PPIA – Peptidyl-prolyl cis-trans isomerase A in Homo sapiens (entries 1 to 261 of 1567)

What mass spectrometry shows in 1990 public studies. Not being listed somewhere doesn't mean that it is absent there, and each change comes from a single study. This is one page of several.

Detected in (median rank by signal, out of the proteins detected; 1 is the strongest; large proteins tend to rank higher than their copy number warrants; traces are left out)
LP-1 cells: #1 of 8100 (1 study)
OPM-2 cells: #1 of 8100 (1 study)
NCI-H660 cells: #2 of 9500 (1 study)
HEK293 Flp-In cells: #2 of 8400 (1 study)
HCC1937 cells: #2 of 4100 (1 study)
Flp-In 293 cells: #3 of 7700 (1 study)
telencephalic organoids: #3 of 5900 (1 study)
Huh-7 Lunet cells: #3 of 2700 (1 study)
OV81.2 cells: #5 of 7200 (1 study)
SK-MEL-2 cells: #5 of 6600 (1 study)
double-positive cells: #5 of 5800 (1 study)
RPMI-8226 cells: #5 of 4900 (3 studies, 1 to 26)
NT2-D1 cells: #5 of 4800 (1 study)
Mast97 cells: #7 of 8700 (1 study)
endothelial colony forming cells: #7 of 8300 (1 study)
patient-derived glioblastoma cells: #5 of 4100 (1 study)
neurons: #6 of 5800 (1 study)
BE(2)-C cells: #6 of 5400 (2 studies)
lymphoma cell lines: #8 of 9100 (1 study)
HepaRG cells: #4 of 2200 (3 studies, 1 to 16)
PANC-1 and stellate cell co-culture: #4 of 2200 (1 study)
KCNR cells: #8 of 8700 (1 study)
SK-BR-3 cells: #7 of 5600 (3 studies, 2 to 20)
HEL cells: #7 of 5500 (1 study)
prostate cancer organoids: #8 of 7100 (1 study)
Hep3B2.1-7 cells: #8 of 6600 (1 study)
SK-N-BE(2)-C cells: #7 of 4700 (1 study)
MD55A3 cells: #9 of 7700 (1 study)
NCI-H1650 cells: #6 of 3300 (1 study)
cholangiocytes: #9 of 7500 (1 study)
triple-negative breast cancer cells: #5 of 2300 (1 study)
NUGC cells: #5 of 2200 (1 study)
IMR-32 cells: #6 of 3200 (1 study)
bone marrow leukemic blasts: #5 of 2200 (1 study)
THP-1 cells (Homo sapiens with Mycobacterium marinum): #6 of 3100 (1 study)
motor cortex: #6 of 3000 (1 study)
NCI-H292 cells: #5 of 2000 (1 study)
chronic lymphocytic leukemia cells: #7 of 3800 (3 studies, 1 to 10)
WM239A cells: #10 of 7200 (1 study)
OMM2.5 cells: #7 of 3400 (1 study)
LPS141 cells: #10 of 6600 (1 study)
head and neck squamous cell carcinoma tumor: #12 of 9200 (1 study)
liver metastasis: #11 of 7000 (1 study)
NLF cells: #8 of 3600 (1 study)
Ramos cells: #9 of 4500 (5 studies, 2 to 22)
jejunal enteroids: #11 of 6700 (1 study)
iPSC-derived cardiomyocyte differentiation culture: #9 of 4400 (1 study)
HMEC-1 cells: #8 of 3300 (1 study)
CaOV3 cells: #10 of 5000 (1 study)
MDA-MB-415 cells: #9 of 4000 (1 study)
AsPC-1 cells: #9 of 4000 (3 studies, 7 to 19)
MKL-1 cells (Homo sapiens with Merkel cell polyomavirus): #9 of 3900 (1 study)
amygdala: #6 of 1700 (1 study)
ChiPS4 cells: #9 of 3900 (1 study)
stem cell-derived islets: #10 of 4700 (1 study)
SupT1 cells: #7 of 2300 (1 study)
293T cells (Homo sapiens with Severe acute respiratory syndrome coronavirus 2): #13 of 7600 (1 study)
H4 cells: #11 of 5100 (1 study)
SU-DIPGXIII cells: #8 of 2600 (1 study)
SW1463 cells: #15 of 8600 (1 study)
DU145 cells: #13 of 6200 (2 studies, 6 to 20)
Huh7 cells (Homo sapiens with Poliovirus): #7 of 1800 (1 study)
colon cancer cells: #13 of 6100 (1 study)
T47D cells: #11 of 4300 (8 studies, middle half 8 to 25)
MKN cells: #8 of 2200 (1 study)
iPSC-derived endothelial cells: #14 of 6700 (1 study)
H292 cells: #7 of 1700 (1 study)
trophectoderm-like cells: #16 of 8600 (1 study)
MOLM-13 cells: #12 of 4800 (4 studies, 9 to 37)
Merkel cell carcinoma xenograft tumor (Homo sapiens with Mus musculus): #18 of 11000 (1 study)
Huh7 cells (Homo sapiens with SARS coronavirus): #14 of 6500 (1 study)
LS174T cells: #12 of 4700 (2 studies, 4 to 20)
SH-SY5Y cells: #15 of 7100 (15 studies, middle half 9 to 24)
PANC-1 cells: #13 of 5300 (9 studies, middle half 6 to 35)
BEAS-2B cells: #9 of 2500 (3 studies, 7 to 38)
HUVEC-CS cells: #14 of 5900 (1 study)
HMy2.C1R cells: #16 of 7700 (1 study)
KM12C cells: #15 of 6800 (1 study)
SW620 cells: #13 of 5000 (6 studies, 6 to 47)
QH cells: #11 of 3500 (1 study)
skin tumor: #11 of 3500 (2 studies, 10 to 12)
microglia: #16 of 7200 (1 study)
THP-1 macrophages: #13 of 4800 (11 studies, middle half 10 to 22)
HGEK-16 gingival keratinocytes (Homo sapiens with Aggregatibacter aphrophilus with Aggregatibacter actinomycetemcomitans): #11 of 3300 (1 study)
lung microvascular endothelial cells: #13 of 4600 (1 study)
Hs 766T cells: #10 of 2700 (1 study)
iPSC-derived dopaminergic neurons: #18 of 8800 (1 study)
H9 embryonic stem cells: #13 of 4600 (1 study)
MAST109 cells: #18 of 8700 (1 study)
KM12SM cells: #16 of 6700 (1 study)
VCaP cells: #16 of 6300 (2 studies, 1 to 30)
22Rv1 cells: #14 of 5100 (9 studies, middle half 12 to 40)
HD-MB03 cells: #13 of 4300 (2 studies, 8 to 18)
neural progenitor cells: #15 of 5700 (5 studies, 4 to 41)
HGEK-16 gingival keratinocytes: #11 of 3100 (1 study)
CD4+CCR6+ T cells: #14 of 5000 (1 study)
A375R cells: #15 of 5600 (1 study)
neural stem cells: #18 of 8400 (2 studies, 12 to 25)
olfactory neuroepithelial cells: #11 of 2900 (1 study)
bone marrow mesenchymal progenitor cells: #12 of 3500 (1 study)
SK-MEL-239 cells: #14 of 4700 (1 study)
HK-2 cells: #14 of 4600 (2 studies, 8 to 20)
SW48 cells: #12 of 3400 (1 study)
H1299 cells: #18 of 7300 (3 studies, 2 to 200)
T-REx-293 cells: #18 of 7100 (2 studies, 15 to 21)
NCH82 cells: #11 of 2600 (1 study)
MEG-01 cells: #18 of 7300 (2 studies, 1 to 36)
COR-L24 cells: #20 of 8500 (1 study)
HUVEC: #17 of 6000 (7 studies, 11 to 140)
HT-29 cells: #18 of 7100 (6 studies, 9 to 63)
mobilized peripheral blood CD34+ cells: #20 of 8300 (1 study)
LM3 cells: #16 of 5300 (1 study)
SeAx cells: #13 of 3500 (1 study)
PL45 cells: #11 of 2500 (1 study)
MOLT-4 cells: #16 of 5600 (2 studies, 15 to 18)
H4 neuroglioma cells: #13 of 3500 (1 study)
A2780 cells: #19 of 7300 (3 studies, 17 to 26)
SK-N-BE(2) cells: #18 of 6600 (2 studies, 2 to 34)
AMO-1 cells: #14 of 3900 (2 studies, 10 to 18)
DLD-1 cells: #14 of 4200 (8 studies, middle half 11 to 25)
pericytes (Homo sapiens with Human immunodeficiency virus 1 with Severe acute respiratory syndrome coronavirus 2): #18 of 6500 (1 study)
CD4+ CAR-T cells: #16 of 5100 (1 study)
jejunal mucosa: #18 of 6400 (1 study)
cardiac endothelial cells: #21 of 8400 (1 study)
iPSC-derived midbrain dopaminergic neurons: #19 of 6800 (2 studies, 17 to 21)
H226 cells: #13 of 3100 (1 study)
293T cells: #17 of 5400 (2 studies, 16 to 18)
SW480 cells: #19 of 6700 (8 studies, middle half 9 to 27)
CD3+ T cells: #13 of 3100 (1 study)
bone marrow: #14 of 3800 (2 studies, 3 to 26)
HPAF-II cells: #14 of 3800 (2 studies, 12 to 17)
NB4 cells: #16 of 4900 (2 studies, 14 to 19)
pericytes (Homo sapiens with Severe acute respiratory syndrome coronavirus 2): #19 of 6500 (1 study)
IGROV1 cells: #17 of 5200 (1 study)
lung endothelial cells: #22 of 8500 (1 study)
kidney endothelial cells: #22 of 8500 (1 study)
iPSC-derived microglia: #16 of 4800 (4 studies, 8 to 42)
QBI-293 cells: #20 of 7000 (1 study)
Jurkat cells: #18 of 5600 (19 studies, middle half 10 to 30)
K562 cells: #18 of 5900 (22 studies, middle half 12 to 32)
HGEK-16 gingival keratinocytes (Homo sapiens with Aggregatibacter aphrophilus): #14 of 3300 (1 study)
medulloblastoma: #22 of 7700 (2 studies, 13 to 30)
NCI-H2030 cells: #18 of 5600 (2 studies, 9 to 28)
PeTa cells: #15 of 3700 (1 study)
melanoma tumor: #13 of 2700 (1 study)
brain endothelial cells: #23 of 8500 (1 study)
peripheral blood leukocytes: #16 of 4100 (1 study)
T-ALL cells: #18 of 4800 (2 studies, 16 to 19)
C1R cells: #12 of 2200 (1 study)
LUHMES cells: #18 of 4700 (2 studies, 8 to 27)
monocyte-derived mature dendritic cells (Homo sapiens with Human alphaherpesvirus 1): #16 of 3900 (1 study)
conventional CD4+ T cells: #14 of 3000 (1 study)
monocyte-derived mature dendritic cells (Homo sapiens with Human alphaherpesvirus 2): #16 of 3900 (1 study)
Ewing sarcoma cells: #22 of 7300 (1 study)
mature monocyte-derived dendritic cells: #16 of 3800 (1 study)
A375 cells: #20 of 5600 (16 studies, middle half 13 to 23)
CHME3 cells: #16 of 3800 (1 study)
HEK293T cells (Homo sapiens with Severe acute respiratory syndrome coronavirus 2): #19 of 5200 (1 study)
brain organoids (Homo sapiens with Oropouche virus): #19 of 5200 (1 study)
CD34+ hematopoietic stem/progenitor cells: #22 of 7000 (1 study)
MV4-11 cells: #21 of 6300 (6 studies, 3 to 160)
SNU-387 cells: #21 of 6300 (2 studies, 16 to 26)
Caki-1 cells: #11 of 1700 (2 studies, 6 to 16)
HT-1080 cells: #19 of 5000 (5 studies, 16 to 100)
BT-474 cells: #20 of 5800 (4 studies, 5 to 61)
regulatory T cells: #15 of 3100 (1 study)
leukemic stem/progenitor cells: #24 of 7800 (1 study)
liver endothelial cells: #25 of 8400 (1 study)
monocyte-derived mature dendritic cells: #17 of 3900 (1 study)
ES-2 cells: #19 of 4800 (1 study)
alveolar type 2 epithelial cells: #14 of 2600 (1 study)
mammary xenograft tumor (Homo sapiens with Mus musculus): #25 of 8100 (1 study)
HPDE cells: #14 of 2500 (1 study)
WaGa cells (Homo sapiens with Merkel cell polyomavirus): #18 of 4200 (1 study)
jejunal enterocytes: #22 of 6200 (1 study)
Huh7 cells (Homo sapiens with Zika virus): #12 of 1800 (1 study)
anterior lens capsule: #21 of 5500 (1 study)
blood outgrowth endothelial cells: #26 of 8300 (1 study)
Huh7 xenograft tumor (Homo sapiens with Mus musculus): #19 of 4400 (1 study)
OVCAR-8 cells: #18 of 4100 (2 studies, 12 to 25)
JHOC-5 cells: #24 of 6900 (2 studies, 15 to 33)
Calu-3 cells (Homo sapiens with Severe acute respiratory syndrome coronavirus 2): #25 of 7400 (4 studies, 5 to 51)
mature monocyte-derived dendritic cells (Homo sapiens with human herpesvirus 2): #18 of 3800 (1 study)
OVCAR-3 cells: #25 of 7300 (3 studies, 9 to 73)
trigeminal ganglion: #14 of 2300 (1 study)
KMS-34 cells: #20 of 4700 (1 study)
THP-1 cells: #20 of 4400 (16 studies, middle half 12 to 32)
HBEC3-KT cells: #20 of 4600 (1 study)
HGEK-16 gingival keratinocytes (Homo sapiens with Aggregatibacter actinomycetemcomitans): #17 of 3300 (1 study)
giant cell tumor of bone cells: #25 of 7000 (1 study)
MM.1S cells: #22 of 5600 (8 studies, middle half 8 to 88)
BeWo b30 cells: #19 of 4000 (1 study)
TT cells: #27 of 8100 (1 study)
keratinocytes: #19 of 4000 (5 studies, 14 to 63)
LGG275 astrocytoma cells: #22 of 5300 (1 study)
AGS cells: #22 of 5300 (3 studies, 22 to 24)
U-87 MG cells: #22 of 5200 (4 studies, 1 to 42)
WPMY-1 cells: #17 of 3100 (1 study)
MIA PaCa-2 cells: #22 of 5100 (11 studies, middle half 14 to 29)
HEK293T cells: #22 of 5100 (48 studies, middle half 12 to 37)
JeKo-1 cells: #23 of 5500 (1 study)
mature monocyte-derived dendritic cells (Homo sapiens with human herpesvirus 1): #19 of 3800 (1 study)
cardiac fibroblasts: #18 of 3200 (2 studies, 14 to 21)
MUTZ-3 cells: #20 of 4200 (1 study)
Mono-Mac-6 cells: #24 of 6000 (1 study)
aortic endothelial cells: #24 of 6100 (2 studies, 21 to 28)
KGN cells: #20 of 4100 (3 studies, 18 to 47)
HPAC cells: #20 of 4300 (2 studies, 18 to 23)
LN-229 cells: #14 of 2000 (2 studies, 12 to 16)
pheochromocytoma cells: #19 of 3600 (1 study)
blastocyst: #24 of 5800 (1 study)
Huh7 cells: #25 of 6200 (13 studies, middle half 15 to 41)
SQ20B cells: #18 of 3200 (1 study)
EBC-1 cells: #22 of 5000 (2 studies, 15 to 30)
HEK293 cells: #23 of 5200 (53 studies, middle half 14 to 45)
NT2 cells: #25 of 6100 (2 studies, 8 to 42)
osteosarcoma cells: #27 of 7100 (1 study)
MDA-MB-436 cells: #13 of 1600 (1 study)
SKM-1 cells: #25 of 6000 (1 study)
BT40 cells: #22 of 4600 (1 study)
HCT-15 cells: #25 of 5900 (2 studies, 4 to 46)
naive T cells: #24 of 5400 (1 study)
induced neurons: #25 of 5900 (5 studies, 5 to 61)
cancer cell lines: #28 of 6900 (2 studies, 25 to 30)
RD cells: #29 of 7700 (2 studies, 14 to 44)
Burkitt lymphoma tumor: #23 of 4900 (1 study)
HCT116 cells: #24 of 5300 (29 studies, middle half 17 to 38)
hTERT RPE-1 cells: #28 of 7100 (3 studies, 18 to 49)
92-1 cells: #18 of 2900 (1 study)
Caco-2 cells: #21 of 4000 (6 studies, 8 to 180)
peripheral blood leukemia cells: #25 of 5600 (3 studies, 24 to 31)
LNCaP cells: #24 of 5000 (8 studies, middle half 18 to 50)
2-cell embryo: #26 of 6100 (1 study)
HAP1 cells: #28 of 7000 (12 studies, middle half 14 to 84)
MDA-MB-468 cells: #25 of 5600 (3 studies, 6 to 42)
iPSC-derived neurons: #28 of 6800 (6 studies, 8 to 45)
GSC456 glioblastoma stem cells: #28 of 7000 (1 study)
IMR-90 cells: #31 of 8500 (1 study)
memory T cells: #25 of 5500 (1 study)
cerebral organoids: #26 of 5700 (8 studies, middle half 16 to 37)
Capan-2 cells: #20 of 3700 (2 studies, 14 to 27)
induced regulatory T cells: #20 of 3500 (1 study)
SUIT-2 cells: #17 of 2500 (1 study)
LNCaP AI cells: #28 of 6700 (1 study)
NIH:OVCAR-3 cells: #24 of 4900 (1 study)
U-937 cells: #24 of 4900 (7 studies, 12 to 130)
intermediate monocytes: #22 of 4100 (1 study)
A1847 cells: #23 of 4400 (1 study)
iPSC-derived macrophages: #24 of 4500 (4 studies, 4 to 120)
OE19 cells: #20 of 3200 (1 study)
pancreatic cancer cell lines: #21 of 3500 (1 study)
OE33 cells: #24 of 4600 (2 studies, 16 to 32)
oral squamous cell carcinoma: #24 of 4600 (1 study)
H441 cells: #31 of 7600 (3 studies, 2 to 96)
PNT1A cells: #26 of 5300 (1 study)
A549-ACE2 cells (Homo sapiens with Severe acute respiratory syndrome-related coronavirus): #27 of 5700 (1 study)
VL-17A cells: #28 of 6100 (1 study)
A549-ACE2 cells: #27 of 5700 (3 studies, 21 to 82)
AML cells: #28 of 5800 (4 studies, 12 to 36)
adipose-derived stem cells: #20 of 3100 (1 study)
KG-1a cells: #28 of 6000 (1 study)